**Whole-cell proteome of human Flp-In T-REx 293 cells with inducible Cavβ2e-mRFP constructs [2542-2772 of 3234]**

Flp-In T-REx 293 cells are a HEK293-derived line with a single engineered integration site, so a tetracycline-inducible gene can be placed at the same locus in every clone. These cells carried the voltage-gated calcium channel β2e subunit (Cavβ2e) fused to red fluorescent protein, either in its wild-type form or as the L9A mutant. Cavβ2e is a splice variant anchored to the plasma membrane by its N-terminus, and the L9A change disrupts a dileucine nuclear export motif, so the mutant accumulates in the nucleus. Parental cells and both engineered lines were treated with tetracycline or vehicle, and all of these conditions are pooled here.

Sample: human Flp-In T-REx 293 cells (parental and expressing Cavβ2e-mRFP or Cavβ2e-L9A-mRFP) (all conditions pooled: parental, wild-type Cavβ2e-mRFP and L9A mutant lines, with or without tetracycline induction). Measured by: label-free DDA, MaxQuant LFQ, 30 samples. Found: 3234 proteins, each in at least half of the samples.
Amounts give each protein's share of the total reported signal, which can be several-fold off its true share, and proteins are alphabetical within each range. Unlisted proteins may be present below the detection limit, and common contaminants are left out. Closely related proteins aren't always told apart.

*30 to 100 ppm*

| symbol | description |
| --- | --- |
| ABCB7 | Iron-sulfur clusters transporter ABCB7, mitochondrial |
| ADNP | Activity-dependent neuroprotector homeobox protein |
| AKAP1 | A-kinase anchor protein 1, mitochondrial |
| ALDH6A1 | Methylmalonate-semialdehyde/malonate-semialdehyde dehydrogenase [acylating], mitochondrial |
| ARFIP2 | Arfaptin-2 |
| ARGLU1 | Arginine and glutamate-rich protein 1 |
| ARL6IP4 | ADP-ribosylation factor-like protein 6-interacting protein 4 |
| ARMC6 | Armadillo repeat-containing protein 6 |
| ASB6 | Ankyrin repeat and SOCS box protein 6 |
| ASCC2 | Activating signal cointegrator 1 complex subunit 2 |
| ASRGL1 | Isoaspartyl peptidase/L-asparaginase |
| ATAD2 | ATPase family AAA domain-containing protein 2 |
| ATG4B | Cysteine protease ATG4B |
| ATP6V1D | V-type proton ATPase subunit D |
| BAG5 | BAG family molecular chaperone regulator 5 |
| BAX | Apoptosis regulator BAX |
| BCLAF1 | Bcl-2-associated transcription factor 1 |
| BCS1L | Mitochondrial chaperone BCS1 |
| BMS1 | Ribosome biogenesis protein BMS1 homolog |
| BRD3 | Bromodomain-containing protein 3 |
| BRK1 | Protein BRICK1 |
| BUD31 | Protein BUD31 homolog |
| CASP7 | Caspase-7 |
| CC2D1A | Coiled-coil and C2 domain-containing protein 1A |
| CCDC134 | Coiled-coil domain-containing protein 134 |
| CDC40 | Pre-mRNA-processing factor 17 |
| CDK5RAP3 | CDK5 regulatory subunit-associated protein 3 |
| CDK9 | Cyclin-dependent kinase 9 |
| CHAC2 | Glutathione-specific gamma-glutamylcyclotransferase 2 |
| CHCHD10 | Coiled-coil-helix-coiled-coil-helix domain-containing protein 10, mitochondrial |
| CHD1 | Chromodomain-helicase-DNA-binding protein 1 |
| CHMP2B | Charged multivesicular body protein 2b |
| CLASP2 | CLIP-associating protein 2 |
| CMTR1 | Cap-specific mRNA (nucleoside-2'-O-)-methyltransferase 1 |
| COLGALT1 | Procollagen galactosyltransferase 1 |
| CRYZL1 | Quinone oxidoreductase-like protein 1 |
| CSNK1E/CSNK1D | Casein kinase I isoform epsilon |
| CTH | Cystathionine gamma-lyase |
| CUTC | Copper homeostasis protein cutC homolog |
| CYFIP1 | Cytoplasmic FMR1-interacting protein 1 |
| CYFIP2 | Cytoplasmic FMR1-interacting protein 2 |
| DAXX | Death domain-associated protein 6 |
| DCPS | m7GpppX diphosphatase |
| DDX24 | ATP-dependent RNA helicase DDX24 |
| DHX40 | Probable ATP-dependent RNA helicase DHX40 |
| DHX57 | Putative ATP-dependent RNA helicase DHX57 |
| DNAJC10 | DnaJ homolog subfamily C member 10 |
| DNAJC5 | DnaJ homolog subfamily C member 5 |
| DNASE2 | Deoxyribonuclease-2-alpha |
| DNTTIP2 | Deoxynucleotidyltransferase terminal-interacting protein 2 |
| EMC7 | Endoplasmic reticulum membrane protein complex subunit 7 |
| EMC8 | ER membrane protein complex subunit 8 |
| EPB41L3 | Erythrocyte membrane protein band 4.1 like 3 |
| EPN1 | Epsin-1 |
| EXOC4 | Exocyst complex component 4 |
| EXOC7 | Exocyst complex component 7 |
| FAM120A | Constitutive coactivator of PPAR-gamma-like protein 1 |
| FBXO22 | F-box only protein 22 |
| FLAD1 | FAD synthase |
| FLYWCH2 | FLYWCH family member 2 |
| GALM | Galactose mutarotase |
| GCLC | Glutamate--cysteine ligase catalytic subunit |
| GINS1 | DNA replication complex GINS protein PSF1 |
| GNA11/GNA14 | Guanine nucleotide-binding protein subunit alpha-11 |
| GNAI2 | Guanine nucleotide-binding protein G(i) subunit alpha-2 |
| GNE | Bifunctional UDP-N-acetylglucosamine 2-epimerase/N-acetylmannosamine kinase |
| GNS | N-acetylglucosamine-6-sulfatase |
| GOLGB1 | Golgin subfamily B member 1 |
| GOLIM4 | Golgi integral membrane protein 4 |
| GOLM1 | Golgi membrane protein 1 |
| GOPC | Golgi-associated PDZ and coiled-coil motif-containing protein |
| GPSM1 | G-protein-signaling modulator 1 |
| GUK1 | Guanylate kinase |
| HDAC6 | Protein deacetylase HDAC6 |
| HIRIP3 | HIRA-interacting protein 3 |
| HS2ST1 | Heparan sulfate 2-O-sulfotransferase 1 |
| HTRA2 | Serine protease HTRA2, mitochondrial |
| ITPK1 | Inositol-tetrakisphosphate 1-kinase |
| IWS1 | Protein IWS1 homolog |
| KGD4 | Alpha-ketoglutarate dehydrogenase component 4 |
| KIF1A | Kinesin-like protein KIF1A |
| KLC2 | Kinesin light chain 2 |
| KRI1 | Protein KRI1 homolog |
| LIMS1 | LIM and senescent cell antigen-like-containing domain protein 1 |
| LIN28B | Protein lin-28 homolog B |
| LLGL1 | Lethal(2) giant larvae protein homolog 1 |
| LRBA | Lipopolysaccharide-responsive and beige-like anchor protein |
| LRRFIP1 | Leucine-rich repeat flightless-interacting protein 1 |
| LYPLAL1 | Lysophospholipase-like protein 1 |
| MAIP1 | m-AAA protease-interacting protein 1, mitochondrial |
| MAP7D1 | MAP7 domain-containing protein 1 |
| MCAT | Malonyl-CoA-acyl carrier protein transacylase, mitochondrial |
| MCRIP1 | Mapk-regulated corepressor-interacting protein 1 |
| MEA1 | Male-enhanced antigen 1 |
| MED20 | Mediator of RNA polymerase II transcription subunit 20 |
| MED27 | Mediator of RNA polymerase II transcription subunit 27 |
| MED4 | Mediator of RNA polymerase II transcription subunit 4 |
| MEMO1 | Protein MEMO1 |
| METTL3 | N(6)-adenosine-methyltransferase catalytic subunit METTL3 |
| MICU2 | Calcium uptake protein 2, mitochondrial |
| MKRN2 | E3 ubiquitin-protein ligase makorin-2 |
| MLEC | Malectin |
| MMUT | Methylmalonyl-CoA mutase, mitochondrial |
| MPG | DNA-3-methyladenine glycosylase |
| MPP1 | 55 kDa erythrocyte membrane protein |
| MRM3 | rRNA methyltransferase 3, mitochondrial |
| MRPL11 | Large ribosomal subunit protein uL11m |
| MRPL14 | Large ribosomal subunit protein uL14m |
| MRPL17 | Large ribosomal subunit protein bL17m |
| MRPL23 | Large ribosomal subunit protein uL23m |
| MRPL40 | Large ribosomal subunit protein mL40 |
| MRPL48 | Large ribosomal subunit protein mL48 |
| MRPL9 | Large ribosomal subunit protein bL9m |
| MTCH1 | Mitochondrial carrier homolog 1 |
| MTMR1 | Phosphatidylinositol-3-phosphate phosphatase MTMR1 |
| MTOR | Serine/threonine-protein kinase mTOR |
| MTPAP | Poly(A) RNA polymerase, mitochondrial |
| MYO1D | Unconventional myosin-Id |
| NAPG | Gamma-soluble NSF attachment protein |
| NCLN | BOS complex subunit NCLN |
| NDUFA12 | NADH dehydrogenase [ubiquinone] 1 alpha subcomplex subunit 12 |
| NDUFC2/NDUFC2-KCTD14 | NADH dehydrogenase [ubiquinone] 1 subunit C2 |
| NDUFS5 | NADH dehydrogenase [ubiquinone] iron-sulfur protein 5 |
| NELFCD | Negative elongation factor C/D |
| NFYC | Nuclear transcription factor Y subunit gamma |
| NOC3L | Nucleolar complex protein 3 homolog |
| NOL7 | U3 small nucleolar RNA-associated protein NOL7 |
| NR2F2 | COUP transcription factor 2 |
| NUCB1 | Nucleobindin-1 |
| NXT1 | NTF2-related export protein 1 |
| OCRL | Inositol polyphosphate 5-phosphatase OCRL |
| ORC5 | Origin recognition complex subunit 5 |
| OSBPL8 | Oxysterol-binding protein-related protein 8 |
| PAK1 | Serine/threonine-protein kinase PAK 1 |
| PDHX | Pyruvate dehydrogenase protein X component, mitochondrial |
| PDRG1 | p53 and DNA damage-regulated protein 1 |
| PHF10 | PHD finger protein 10 |
| PI4K2A | Phosphatidylinositol 4-kinase type 2-alpha |
| PKN1 | Serine/threonine-protein kinase N1 |
| PLOD1 | Procollagen-lysine,2-oxoglutarate 5-dioxygenase 1 |
| PML | Protein PML |
| POLR2G | DNA-directed RNA polymerase II subunit RPB7 |
| POLR2M | DNA-directed RNA polymerase II subunit GRINL1A, isoforms 4/5 |
| PPIG | Peptidyl-prolyl cis-trans isomerase G |
| PPP4R3B | Serine/threonine-protein phosphatase 4 regulatory subunit 3B |
| PPT2 | Lysosomal thioesterase PPT2 |
| PRCC | Proline-rich protein PRCC |
| PRKAA1 | 5'-AMP-activated protein kinase catalytic subunit alpha-1 |
| PRPF3 | U4/U6 small nuclear ribonucleoprotein Prp3 |
| PRRC2B | Protein PRRC2B |
| PSMG4 | Proteasome assembly chaperone 4 |
| PUDP | Pseudouridine-5'-phosphatase |
| PYM1 | Partner of Y14 and mago |
| QDPR | Dihydropteridine reductase |
| REPS1 | RalBP1-associated Eps domain-containing protein 1 |
| RIOX2 | Ribosomal oxygenase 2 |
| RNF181 | E3 ubiquitin-protein ligase RNF181 |
| RNF20 | E3 ubiquitin-protein ligase BRE1A |
| RPE | Ribulose-phosphate 3-epimerase |
| RPRD2 | Regulation of nuclear pre-mRNA domain-containing protein 2 |
| RPS6KA1 | Ribosomal protein S6 kinase alpha-1 |
| RPS6KB1 | Ribosomal protein S6 kinase beta-1 |
| RPTOR | Regulatory-associated protein of mTOR |
| RRAGC/RRAGD | Ras-related GTP-binding protein C |
| RTF1 | RNA polymerase-associated protein RTF1 homolog |
| RTF2 | Replication termination factor 2 |
| SAAL1 | Protein SAAL1 |
| SCCPDH | Saccharopine dehydrogenase-like oxidoreductase |
| SCLY | Selenocysteine lyase |
| SCML1 | Sex comb on midleg-like protein 1 |
| SCYL1 | N-terminal kinase-like protein |
| SDR39U1 | Epimerase family protein SDR39U1 |
| SEC61A1 | Protein transport protein Sec61 subunit alpha isoform 1 |
| SEC61B | Protein transport protein Sec61 subunit beta |
| SELENOF | Selenoprotein F |
| SHTN1 | Shootin-1 |
| SLC39A14 | Metal cation symporter ZIP14 |
| SLTM | SAFB-like transcription modulator |
| SMARCAD1 | SWI/SNF-related matrix-associated actin-dependent regulator of chromatin subfamily A containing DEAD/H box 1 |
| SMARCD2 | SWI/SNF-related matrix-associated actin-dependent regulator of chromatin subfamily D member 2 |
| SNAPIN | SNARE-associated protein Snapin |
| SNX17 | Sorting nexin-17 |
| SNX5 | Sorting nexin-5 |
| SORT1 | Sortilin |
| SPTLC2 | Serine palmitoyltransferase 2 |
| SSNA1 | Microtubule nucleation factor SSNA1 |
| STK4 | Serine/threonine-protein kinase 4 |
| STT3A | Dolichyl-diphosphooligosaccharide--protein glycosyltransferase subunit STT3A |
| STXBP2 | Syntaxin-binding protein 2 |
| SUCLG2 | Succinate--CoA ligase [GDP-forming] subunit beta, mitochondrial |
| TBC1D4 | TBC1 domain family member 4 |
| TBL2 | Transducin beta-like protein 2 |
| TIMELESS | Protein timeless homolog |
| TIMM17B | Mitochondrial import inner membrane translocase subunit Tim17-B |
| TIMM29 | Mitochondrial import inner membrane translocase subunit Tim29 |
| TJP2 | Tight junction protein 2 |
| TKFC | Triokinase/FMN cyclase |
| TOP2B | DNA topoisomerase 2-beta |
| TPRKB | EKC/KEOPS complex subunit TPRKB |
| TPX2 | Targeting protein for Xklp2 |
| TRAFD1 | TRAF-type zinc finger domain-containing protein 1 |
| TRIM24 | Transcription intermediary factor 1-alpha |
| TRIM26 | Tripartite motif-containing protein 26 |
| TRNT1 | CCA tRNA nucleotidyltransferase 1, mitochondrial |
| TRUB1 | Pseudouridylate synthase TRUB1 |
| TTI1 | TELO2-interacting protein 1 homolog |
| TUBGCP3 | Gamma-tubulin complex component 3 |
| TXNDC9 | Thioredoxin domain-containing protein 9 |
| UBE2Z | Ubiquitin-conjugating enzyme E2 Z |
| UBE3C | Ubiquitin-protein ligase E3C |
| UBR5 | E3 ubiquitin-protein ligase UBR5 |
| UFSP2 | Ufm1-specific protease 2 |
| URB2 | Unhealthy ribosome biogenesis protein 2 homolog |
| USP19 | Ubiquitin carboxyl-terminal hydrolase 19 |
| USP24 | Ubiquitin carboxyl-terminal hydrolase 24 |
| VAMP8 | Vesicle-associated membrane protein 8 |
| WAC | WW domain-containing adapter protein with coiled-coil |
| WASHC5 | WASH complex subunit 5 |
| WDR44 | WD repeat-containing protein 44 |
| WDR48 | WD repeat-containing protein 48 |
| YBEY | Endoribonuclease YbeY |
| YEATS4 | YEATS domain-containing protein 4 |
| YTHDC1 | YTH domain-containing protein 1 |
| YTHDF3 | YTH domain-containing family protein 3 |
| ZC3H11A | Zinc finger CCCH domain-containing protein 11A |
| ZC3H13 | Zinc finger CCCH domain-containing protein 13 |
| ZC3H4 | Zinc finger CCCH domain-containing protein 4 |
| ZCCHC3 | Zinc finger CCHC domain-containing protein 3 |
| ZMPSTE24 | CAAX prenyl protease 1 homolog |
| ZNF598 | E3 ubiquitin-protein ligase ZNF598 |
| ZPR1 | Zinc finger protein ZPR1 |